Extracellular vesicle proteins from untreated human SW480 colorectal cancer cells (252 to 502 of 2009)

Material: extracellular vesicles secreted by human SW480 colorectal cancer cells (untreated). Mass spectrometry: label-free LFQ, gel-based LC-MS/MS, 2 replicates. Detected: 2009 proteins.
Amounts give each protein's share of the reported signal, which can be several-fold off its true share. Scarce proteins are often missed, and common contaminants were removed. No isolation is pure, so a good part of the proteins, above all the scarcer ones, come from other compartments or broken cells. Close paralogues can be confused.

| Rank | Symbol | Name | Abundance (%) |
| --- | --- | --- | --- |
| 252 | GNA11 | Guanine nucleotide-binding protein subunit alpha-11 | 0.065 |
| 253 | G6PD | Glucose-6-phosphate 1-dehydrogenase | 0.065 |
| 254 | P4HB | Protein disulfide-isomerase | 0.065 |
| 255 | PFN1 | Profilin-1 | 0.064 |
| 256 | PSMC2 | 26S proteasome regulatory subunit 7 | 0.063 |
| 257 | CXADR | Coxsackievirus and adenovirus receptor | 0.062 |
| 258 | DPYSL2 | Dihydropyrimidinase-related protein 2 | 0.062 |
| 259 | PGD | 6-phosphogluconate dehydrogenase, decarboxylating | 0.061 |
| 260 | PHGDH | D-3-phosphoglycerate dehydrogenase | 0.061 |
| 261 | RPL6 | Large ribosomal subunit protein eL6 | 0.061 |
| 262 | GSN/DNAI7 | Gelsolin | 0.06 |
| 263 | EFNB1 | Ephrin-B1 | 0.059 |
| 264 | RPLP0/RPLP0P6 | Large ribosomal subunit protein uL10 | 0.058 |
| 265 | NDRG1 | Protein NDRG1 | 0.057 |
| 266 | ICAM1 | Intercellular adhesion molecule 1 | 0.057 |
| 267 | DDX39B | Spliceosome RNA helicase DDX39B | 0.057 |
| 268 | HLA-B | HLA class I histocompatibility antigen, B alpha chain | 0.057 |
| 269 | SEPTIN2 | Septin-2 | 0.056 |
| 270 | NAMPT | Nicotinamide phosphoribosyltransferase | 0.056 |
| 271 | PCSK9 | Proprotein convertase subtilisin/kexin type 9 | 0.056 |
| 272 | OLA1 | Obg-like ATPase 1 | 0.055 |
| 273 | CENPF/VCAM1 | Centromere protein F | 0.055 |
| 274 | PRMT1 | Protein arginine N-methyltransferase 1 | 0.055 |
| 275 | PPFIBP1 | Liprin-beta-1 | 0.055 |
| 276 | AP2B1 | AP-2 complex subunit beta | 0.054 |
| 277 | SLC5A3 | Sodium/myo-inositol cotransporter | 0.054 |
| 278 | IGF2R | Cation-independent mannose-6-phosphate receptor | 0.054 |
| 279 | LAMA5 | Laminin subunit alpha-5 | 0.053 |
| 280 | NUCB1 | Nucleobindin-1 | 0.053 |
| 281 | VCL | Vinculin | 0.053 |
| 282 | TIMP1 | Metalloproteinase inhibitor 1 | 0.052 |
| 283 | LAMC1 | Laminin subunit gamma-1 | 0.052 |
| 284 | RACGAP1 | Rac GTPase-activating protein 1 | 0.052 |
| 285 | RAC1 | Ras-related C3 botulinum toxin substrate 1 | 0.052 |
| 286 | CBR1 | Carbonyl reductase [NADPH] 1 | 0.052 |
| 287 | NHERF1 | Na(+)/H(+) exchange regulatory cofactor NHE-RF1 | 0.051 |
| 288 | PYGL | Glycogen phosphorylase, liver form | 0.051 |
| 289 | L1CAM | Neural cell adhesion molecule L1 | 0.051 |
| 290 | DDX17 | Probable ATP-dependent RNA helicase DDX17 | 0.051 |
| 291 | EEF1D | Elongation factor 1-delta | 0.051 |
| 292 | SF3B3 | Splicing factor 3B subunit 3 | 0.051 |
| 293 | STRA6 | Receptor for retinol uptake STRA6 | 0.05 |
| 294 | VWA2 | von Willebrand factor A domain-containing protein 2 | 0.05 |
| 295 | PSMD3 | 26S proteasome non-ATPase regulatory subunit 3 | 0.05 |
| 296 | EPB41L2 | Band 4.1-like protein 2 | 0.05 |
| 297 | CAPZB | F-actin-capping protein subunit beta | 0.049 |
| 298 | CASK | Peripheral plasma membrane protein CASK | 0.049 |
| 299 | BROX | BRO1 domain-containing protein BROX | 0.049 |
| 300 | PTPRJ | Receptor-type tyrosine-protein phosphatase eta | 0.049 |
| 301 | PTBP1 | Polypyrimidine tract-binding protein 1 | 0.049 |
| 302 | HNRNPL | Heterogeneous nuclear ribonucleoprotein L | 0.049 |
| 303 | EIF3B | Eukaryotic translation initiation factor 3 subunit B | 0.048 |
| 304 | PKP2 | Plakophilin-2 | 0.048 |
| 305 | ALDH1A3/ALDH1A2 | Retinaldehyde dehydrogenase 3 | 0.048 |
| 306 | DNAJA1 | DnaJ homolog subfamily A member 1 | 0.048 |
| 307 | RNH1 | Ribonuclease inhibitor | 0.048 |
| 308 | CD63 | CD63 antigen | 0.048 |
| 309 | LAMP1 | Lysosome-associated membrane glycoprotein 1 | 0.048 |
| 310 | PSAT1 | Phosphoserine aminotransferase | 0.048 |
| 311 | LTA4H | Leukotriene A-4 hydrolase | 0.047 |
| 312 | AARS1 | Alanine--tRNA ligase, cytoplasmic | 0.047 |
| 313 | PSMC1 | 26S proteasome regulatory subunit 4 | 0.047 |
| 314 | SQSTM1 | Sequestosome-1 | 0.046 |
| 315 | ASNS | Asparagine synthetase [glutamine-hydrolyzing] | 0.046 |
| 316 | TARS1/TARS2 | Threonine--tRNA ligase 1, cytoplasmic | 0.046 |
| 317 | PYGB | Glycogen phosphorylase, brain form | 0.046 |
| 318 | PSMD6 | 26S proteasome non-ATPase regulatory subunit 6 | 0.046 |
| 319 | F11R | Junctional adhesion molecule A | 0.046 |
| 320 | EIF3C/EIF3CL | Eukaryotic translation initiation factor 3 subunit C | 0.046 |
| 321 | EIF4A3 | Eukaryotic initiation factor 4A-III | 0.046 |
| 322 | EIF2S1 | Eukaryotic translation initiation factor 2 subunit 1 | 0.046 |
| 323 | CYFIP1 | Cytoplasmic FMR1-interacting protein 1 | 0.045 |
| 324 | KIF23 | Kinesin-like protein KIF23 | 0.045 |
| 325 | ILF3 | Interleukin enhancer-binding factor 3 | 0.044 |
| 326 | GART | Trifunctional purine biosynthetic protein adenosine-3 | 0.044 |
| 327 | RPS8 | Small ribosomal subunit protein eS8 | 0.044 |
| 328 | ACTR3 | Actin-related protein 3 | 0.044 |
| 329 | HNRNPF | Heterogeneous nuclear ribonucleoprotein F | 0.044 |
| 330 | CD81 | CD81 antigen | 0.044 |
| 331 | IARS1 | Isoleucine--tRNA ligase, cytoplasmic | 0.043 |
| 332 | CPNE1 | Copine-1 | 0.043 |
| 333 | RARS1 | Arginine--tRNA ligase, cytoplasmic | 0.043 |
| 334 | TRIM28 | Transcription intermediary factor 1-beta | 0.042 |
| 335 | YWHAH | 14-3-3 protein eta | 0.042 |
| 336 | PPA1 | Inorganic pyrophosphatase | 0.042 |
| 337 | IPO7 | Importin-7 | 0.042 |
| 338 | NONO | Non-POU domain-containing octamer-binding protein | 0.042 |
| 339 | KLK6 | Kallikrein-6 | 0.042 |
| 340 | HYOU1/TEX15 | Hypoxia up-regulated protein 1 | 0.041 |
| 341 | FDPS | Farnesyl pyrophosphate synthase | 0.041 |
| 342 | GMPS | GMP synthase [glutamine-hydrolyzing] | 0.041 |
| 343 | PSMA1 | Proteasome subunit alpha type-1 | 0.041 |
| 344 | GPC1 | Glypican-1 | 0.041 |
| 345 | GOT1 | Aspartate aminotransferase, cytoplasmic | 0.04 |
| 346 | PSMC5 | 26S proteasome regulatory subunit 8 | 0.04 |
| 347 | CDH13 | Cadherin-13 | 0.04 |
| 348 | SCARB1 | Scavenger receptor class B member 1 | 0.04 |
| 349 | CD151 | CD151 antigen | 0.04 |
| 350 | UGDH | UDP-glucose 6-dehydrogenase | 0.04 |
| 351 | HNRNPH1 | Heterogeneous nuclear ribonucleoprotein H | 0.04 |
| 352 | CTSB | Cathepsin B | 0.039 |
| 353 | SORD | Sorbitol dehydrogenase | 0.039 |
| 354 | PLAUR | Urokinase plasminogen activator surface receptor | 0.038 |
| 355 | EIF3I | Eukaryotic translation initiation factor 3 subunit I | 0.038 |
| 356 | ANXA7 | Annexin A7 | 0.038 |
| 357 | COPA | Coatomer subunit alpha | 0.038 |
| 358 | PSMC6 | 26S proteasome regulatory subunit 10B | 0.038 |
| 359 | VAT1 | Synaptic vesicle membrane protein VAT-1 homolog | 0.038 |
| 360 | SNRNP200 | U5 small nuclear ribonucleoprotein 200 kDa helicase | 0.038 |
| 361 | VPS35 | Vacuolar protein sorting-associated protein 35 | 0.037 |
| 362 | SLC44A1 | Choline transporter-like protein 1 | 0.037 |
| 363 | SET | Protein SET | 0.037 |
| 364 | EIF3A | Eukaryotic translation initiation factor 3 subunit A | 0.037 |
| 365 | H1-2/H1-1/H1-6 | Histone H1.2 | 0.037 |
| 366 | HUWE1 | E3 ubiquitin-protein ligase HUWE1 | 0.037 |
| 367 | APLP2 | Amyloid beta precursor like protein 2 | 0.037 |
| 368 | KIF5B/KIF5A | Kinesin-1 heavy chain | 0.037 |
| 369 | RPL14 | Large ribosomal subunit protein eL14 | 0.037 |
| 370 | UGP2 | UTP--glucose-1-phosphate uridylyltransferase | 0.036 |
| 371 | STXBP3 | Syntaxin-binding protein 3 | 0.036 |
| 372 | GSTP1 | Glutathione S-transferase P | 0.036 |
| 373 | TJP1 | Tight junction protein 1 | 0.036 |
| 374 | ATP2B1/ATP2B2 | Plasma membrane calcium-transporting ATPase 1 | 0.035 |
| 375 | PSMD12 | 26S proteasome non-ATPase regulatory subunit 12 | 0.035 |
| 376 | IGFBP2 | Insulin-like growth factor-binding protein 2 | 0.035 |
| 377 | EFTUD2 | 116 kDa U5 small nuclear ribonucleoprotein component | 0.035 |
| 378 | TSG101 | Tumor susceptibility gene 101 protein | 0.035 |
| 379 | LARS1 | Leucine--tRNA ligase, cytoplasmic | 0.035 |
| 380 | CFL1 | Cofilin-1 | 0.035 |
| 381 | ACTR2 | Actin-related protein 2 | 0.034 |
| 382 | PTK7 | Inactive tyrosine-protein kinase 7 | 0.034 |
| 383 | CHST11 | Carbohydrate sulfotransferase 11 | 0.034 |
| 384 | RAP1B/RAP1BL | Ras-related protein Rap-1b | 0.034 |
| 385 | MAT2A | S-adenosylmethionine synthase isoform type-2 | 0.034 |
| 386 | PRPF8 | Pre-mRNA-processing-splicing factor 8 | 0.034 |
| 387 | GIPC1 | PDZ domain-containing protein GIPC1 | 0.034 |
| 388 | PLCD3 | 1-phosphatidylinositol 4,5-bisphosphate phosphodiesterase delta-3 | 0.034 |
| 389 | PACSIN3 | Protein kinase C and casein kinase substrate in neurons protein 3 | 0.033 |
| 390 | STC2 | Stanniocalcin-2 | 0.033 |
| 391 | CDK1 | Cyclin-dependent kinase 1 | 0.033 |
| 392 | MCM4 | DNA replication licensing factor MCM4 | 0.033 |
| 393 | CAB39 | Calcium-binding protein 39 | 0.033 |
| 394 | SLC38A2 | Sodium-coupled neutral amino acid symporter 2 | 0.032 |
| 395 | GPC4/GPC6 | Glypican-4 | 0.032 |
| 396 | HNRNPA3 | Heterogeneous nuclear ribonucleoprotein A3 | 0.032 |
| 397 | TUBB2B | Tubulin beta-2B chain | 0.032 |
| 398 | LIMS1/LIMS3/LIMS4/… | LIM and senescent cell antigen-like-containing domain protein 1 | 0.032 |
| 399 | M6PR | Cation-dependent mannose-6-phosphate receptor | 0.032 |
| 400 | RBBP7 | Histone-binding protein RBBP7 | 0.032 |
| 401 | SARS1 | Serine--tRNA ligase, cytoplasmic | 0.032 |
| 402 | CAPZA1 | F-actin-capping protein subunit alpha-1 | 0.032 |
| 403 | XPO1 | Exportin-1 | 0.032 |
| 404 | CSNK2A1/CSNK2A3 | Casein kinase II subunit alpha | 0.031 |
| 405 | ILF2 | Interleukin enhancer-binding factor 2 | 0.031 |
| 406 | PSMC4 | 26S proteasome regulatory subunit 6B | 0.031 |
| 407 | ROCK2 | Rho-associated protein kinase 2 | 0.031 |
| 408 | ADGRE5 | Adhesion G protein-coupled receptor E5 | 0.031 |
| 409 | MCM3 | DNA replication licensing factor MCM3 | 0.031 |
| 410 | COL6A1 | Collagen alpha-1(VI) chain | 0.031 |
| 411 | PSMD1 | 26S proteasome non-ATPase regulatory subunit 1 | 0.03 |
| 412 | PRPF19 | Pre-mRNA-processing factor 19 | 0.03 |
| 413 | RTCB | RNA-splicing ligase RtcB homolog | 0.03 |
| 414 | SF3B1 | Splicing factor 3B subunit 1 | 0.03 |
| 415 | RP2 | Protein XRP2 | 0.03 |
| 416 | CLSTN1 | Calsyntenin-1 | 0.03 |
| 417 | MITD1 | MIT domain-containing protein 1 | 0.03 |
| 418 | NOTUM | Palmitoleoyl-protein carboxylesterase NOTUM | 0.03 |
| 419 | CUL1 | Cullin-1 | 0.03 |
| 420 | ANO6 | Anoctamin-6 | 0.03 |
| 421 | VPS4B | Vacuolar protein sorting-associated protein 4B | 0.03 |
| 422 | PLSCR3 | Phospholipid scramblase 3 | 0.03 |
| 423 | GCN1 | Stalled ribosome sensor GCN1 | 0.03 |
| 424 | PACSIN2 | Protein kinase C and casein kinase substrate in neurons protein 2 | 0.03 |
| 425 | SUPT16H | FACT complex subunit SPT16 | 0.03 |
| 426 | SERINC5 | Serine incorporator 5 | 0.03 |
| 427 | MCM2 | DNA replication licensing factor MCM2 | 0.03 |
| 428 | ST13/ST13P5/ST13P4 | Hsc70-interacting protein | 0.029 |
| 429 | KPNA2 | Importin subunit alpha-1 | 0.029 |
| 430 | CD47 | Leukocyte surface antigen CD47 | 0.029 |
| 431 | PSMD13 | 26S proteasome non-ATPase regulatory subunit 13 | 0.029 |
| 432 | COPB2 | Coatomer subunit beta' | 0.029 |
| 433 | PSMD7 | 26S proteasome non-ATPase regulatory subunit 7 | 0.029 |
| 434 | GFPT1 | Glutamine--fructose-6-phosphate aminotransferase [isomerizing] 1 | 0.029 |
| 435 | LAMB1 | Laminin subunit beta-1 | 0.029 |
| 436 | NME2 | Nucleoside diphosphate kinase B | 0.029 |
| 437 | ATP1B1 | Sodium/potassium-transporting ATPase subunit beta-1 | 0.028 |
| 438 | DNAJB11 | DnaJ homolog subfamily B member 11 | 0.028 |
| 439 | STRAP | Serine-threonine kinase receptor-associated protein | 0.028 |
| 440 | BLVRA | Biliverdin reductase A | 0.028 |
| 441 | PDIA6 | Protein disulfide-isomerase A6 | 0.028 |
| 442 | MYL6 | Myosin light polypeptide 6 | 0.028 |
| 443 | CHMP1B | Charged multivesicular body protein 1b | 0.028 |
| 444 | NOP56 | Nucleolar protein 56 | 0.028 |
| 445 | PLS3 | Plastin-3 | 0.028 |
| 446 | NID1 | Nidogen-1 | 0.028 |
| 447 | PLXNA1 | Plexin-A1 | 0.028 |
| 448 | PCBP2/PCBP3 | Poly(rC)-binding protein 2 | 0.028 |
| 449 | NAP1L4 | Nucleosome assembly protein 1-like 4 | 0.028 |
| 450 | ETF1 | Eukaryotic peptide chain release factor subunit 1 | 0.028 |
| 451 | WARS1 | Tryptophan--tRNA ligase, cytoplasmic | 0.027 |
| 452 | DDX5 | Probable ATP-dependent RNA helicase DDX5 | 0.027 |
| 453 | PAFAH1B1 | Platelet-activating factor acetylhydrolase IB subunit beta | 0.027 |
| 454 | SERPINB1/SERPINI2 | Leukocyte elastase inhibitor | 0.027 |
| 455 | PVR | Poliovirus receptor | 0.027 |
| 456 | LAMC2 | Laminin subunit gamma-2 | 0.027 |
| 457 | ARPC1B | Actin-related protein 2/3 complex subunit 1B | 0.027 |
| 458 | DDX1 | ATP-dependent RNA helicase DDX1 | 0.027 |
| 459 | ATP6V1A | V-type proton ATPase catalytic subunit A | 0.027 |
| 460 | MACF1 | Microtubule-actin cross-linking factor 1, isoforms 1/2/3/4/5 | 0.027 |
| 461 | TPM4 | Tropomyosin alpha-4 chain | 0.027 |
| 462 | NDRG3 | Protein NDRG3 | 0.027 |
| 463 | SLC29A1 | Equilibrative nucleoside transporter 1 | 0.027 |
| 464 | KRAS | GTPase KRas | 0.026 |
| 465 | CAPN1 | Calpain-1 catalytic subunit | 0.026 |
| 466 | NOP58 | Nucleolar protein 58 | 0.026 |
| 467 | ANO1 | Anoctamin-1 | 0.026 |
| 468 | AP2A1 | AP-2 complex subunit alpha-1 | 0.026 |
| 469 | ESD | S-formylglutathione hydrolase | 0.026 |
| 470 | TJP2 | Tight junction protein 2 | 0.026 |
| 471 | S100A4 | Protein S100-A4 | 0.026 |
| 472 | STXBP1 | Syntaxin-binding protein 1 | 0.026 |
| 473 | RCC2 | Protein RCC2 | 0.025 |
| 474 | STK24 | Serine/threonine-protein kinase 24 | 0.025 |
| 475 | SRSF1 | Serine/arginine-rich splicing factor 1 | 0.025 |
| 476 | EIF3L | Eukaryotic translation initiation factor 3 subunit L | 0.025 |
| 477 | RPL10A | Large ribosomal subunit protein uL1 | 0.025 |
| 478 | MARS1 | Methionine--tRNA ligase, cytoplasmic | 0.025 |
| 479 | CST3 | Cystatin-C | 0.025 |
| 480 | CDC42/RHOJ/RHOQ | Cell division control protein 42 homolog | 0.025 |
| 481 | MYO18A | Unconventional myosin-XVIIIa | 0.025 |
| 482 | TPP2 | Tripeptidyl-peptidase 2 | 0.025 |
| 483 | NUMA1 | Nuclear mitotic apparatus protein 1 | 0.025 |
| 484 | ABCE1 | ATP-binding cassette sub-family E member 1 | 0.025 |
| 485 | SH3BP4 | SH3 domain-binding protein 4 | 0.025 |
| 486 | STXBP2 | Syntaxin-binding protein 2 | 0.025 |
| 487 | SMC1A | Structural maintenance of chromosomes protein 1A | 0.024 |
| 488 | PSMD14 | 26S proteasome non-ATPase regulatory subunit 14 | 0.024 |
| 489 | TUBB3 | Tubulin beta-3 chain | 0.024 |
| 490 | PLOD1 | Procollagen-lysine,2-oxoglutarate 5-dioxygenase 1 | 0.024 |
| 491 | HARS1 | Histidine--tRNA ligase, cytoplasmic | 0.024 |
| 492 | SNX6 | Sorting nexin-6 | 0.024 |
| 493 | IGFBP4 | Insulin-like growth factor-binding protein 4 | 0.024 |
| 494 | VPS4A | Vacuolar protein sorting-associated protein 4A | 0.024 |
| 495 | LLGL2 | LLGL scribble cell polarity complex component 2 | 0.024 |
| 496 | RPS18 | Small ribosomal subunit protein uS13 | 0.024 |
| 497 | MCM7 | DNA replication licensing factor MCM7 | 0.024 |
| 498 | QARS1 | Glutamine--tRNA ligase | 0.024 |
| 499 | SCRIB | Protein scribble homolog | 0.024 |
| 500 | NAPA | Alpha-soluble NSF attachment protein | 0.024 |
| 501 | GSS | Glutathione synthetase | 0.024 |
| 502 | NANS | N-acetylneuraminate-9-phosphate synthase | 0.024 |